# Canis lupus TPT1, Tumor protein, translationally-controlled 1

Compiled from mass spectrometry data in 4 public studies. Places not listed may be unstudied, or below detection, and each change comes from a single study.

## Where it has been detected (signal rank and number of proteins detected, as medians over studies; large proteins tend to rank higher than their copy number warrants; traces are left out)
endothelial colony-forming cells [rank 380 of 7200 (1 study)]
MDCK cells (Canis lupus familiaris with Influenza A virus) [rank 320 of 1300 (1 study)]
SI-6 cells (Canis lupus familiaris with Influenza A virus) [rank 400 of 1300 (1 study)]

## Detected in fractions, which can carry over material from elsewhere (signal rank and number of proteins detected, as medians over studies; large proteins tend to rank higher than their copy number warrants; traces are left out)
adipose-derived mesenchymal stem cells, culture medium [rank 110 of 400 (1 study)]
jejunum, mucus [rank 590 of 3500 (1 study)]
ileum, mucus [rank 580 of 3100 (1 study)]
duodenum, mucus [rank 690 of 3300 (1 study)]
distal colon, mucus [rank 770 of 3600 (1 study)]
proximal colon, mucus [rank 760 of 3200 (1 study)]
cecum, mucus [rank 760 of 2700 (1 study)]